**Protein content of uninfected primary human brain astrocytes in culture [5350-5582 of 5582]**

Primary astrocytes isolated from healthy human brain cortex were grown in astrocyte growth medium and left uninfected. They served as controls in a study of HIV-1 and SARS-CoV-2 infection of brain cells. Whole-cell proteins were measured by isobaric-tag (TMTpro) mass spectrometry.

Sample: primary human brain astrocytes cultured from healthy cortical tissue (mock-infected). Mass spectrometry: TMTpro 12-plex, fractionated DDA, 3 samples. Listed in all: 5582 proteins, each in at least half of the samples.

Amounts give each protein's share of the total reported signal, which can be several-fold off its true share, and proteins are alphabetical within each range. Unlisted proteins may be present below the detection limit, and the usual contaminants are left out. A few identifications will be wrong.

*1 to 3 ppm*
- AACS
- AADAT
- AAR2
- ABRACL
- ADCY7
- AFG2A
- AKR1C2
- ALS2
- AMFR
- ANAPC4
- ANO8
- ARAF
- ATG4B
- ATP11B
- ATP1A2
- BABAM2
- BCL7B
- BIRC2
- BTN3A2
- C1R
- CAMK2B
- CAND2
- CARMIL1
- CDK16
- CDR2L
- CDYL
- CEP290
- CGNL1
- CHAF1B
- CIAO3
- CLCN6
- CNNM2
- CNOT6L
- CNST
- CORO2A
- CPNE4
- CPS1
- CRACD
- CTNND2
- CXCL1
- DAB2IP
- DAPK1
- DCLK2
- DDX19B
- DDX60L
- DENND11
- DENND5B
- DIAPH3
- DICER1
- DNM3
- DPP8
- E2F3
- ELAVL4
- ELN
- ELP2
- ENTPD4
- EP400
- EPHA4
- EVI5L
- EZH2
- FAM184A
- FAT4
- FOXG1
- FOXP1
- GATAD1
- GNA14
- GNAZ
- GTPBP2
- H3C1
- HAUS5
- HCFC2
- HERPUD1
- HIF1AN
- HLA-DQA2
- HLA-E
- HSPA6
- HYI
- IDI1
- IGSF3
- INTS8
- ITPRIPL2
- KCTD21
- KDM1B
- KDM4A
- KIAA1671
- KIF1A
- KIFC1
- KLF12
- KMT2A
- MARK3
- MED12
- MEX3A
- MLH1
- MOCS3
- MRM1
- MSH3
- MTERF3
- MTMR2
- NAA40
- NCCRP1
- NEDD1
- NKTR
- NOMO2
- NTHL1
- OPLAH
- ORC2
- ORC3
- ORMDL3
- OSBPL6
- OTUD6B
- PANX2
- PAPLN
- PARG
- PGK2
- PGPEP1
- PIGQ
- PLD2
- PLEKHA7
- PLXNA2
- POM121
- PPP1CC
- PPP1R14B
- PRDM16
- PREX1
- PRKD1
- PRKD2
- PYCARD
- RAD54L2
- RBSN
- RHOQ
- SCRN3
- SEMA7A
- SERPINB9
- SETD9
- SH3D19
- SLC25A17
- SLC25A18
- SLC4A8
- SLC7A2
- SPHK2
- SRSF12
- STX2
- SYDE1
- TCAF1
- TCP11L1
- TEAD3
- TMEM135
- TMUB2
- TNFRSF10D
- TNS2
- TOP1MT
- TOP3B
- TRAF2
- TRIM59
- TRIT1
- TSC22D1
- TSEN34
- TTC7A
- UBE2L5
- UBE2L6
- UBE2Q1
- URI1
- USF2
- USP34
- VPS37B
- WASHC2C
- WDR89
- WRAP53
- XIAP
- YTHDC2
- ZBED1
- ZFYVE16
- ZNF217
- ZNF300
- ZSCAN2
- ZZEF1

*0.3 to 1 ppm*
- ALDH1A3
- ALDH3B1
- APOBEC3F
- B4GALT5
- CDK18
- CLTCL1
- CXCL3
- DHX32
- DMWD
- DMXL2
- ERO1B
- FAT3
- FCSK
- FMNL1
- GGT2P
- GNA12
- GNL3L
- GSTM1
- IPO8
- KCTD1
- KDM5A
- KMT2D
- LIMK1
- LRP4
- LRP5
- LRP6
- LZTS1
- LZTS2
- MAP4K2
- MYH13
- NDEL1
- PABPC3
- PIK3R1
- PMS1
- POM121C
- RAB27B
- RAP2A
- REL
- RGPD1
- RNF123
- RPLP0P6
- SAMD4A
- SNTB1
- SP140L
- SPTLC3
- SRSF8
- STMN3
- TEAD2
- TMTC1
- TUBAL3
- TUBB4A
- UBP1
- USF1

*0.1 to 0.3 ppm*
- ANK1
- BRAT1
- PCDHGB4
- RUNX3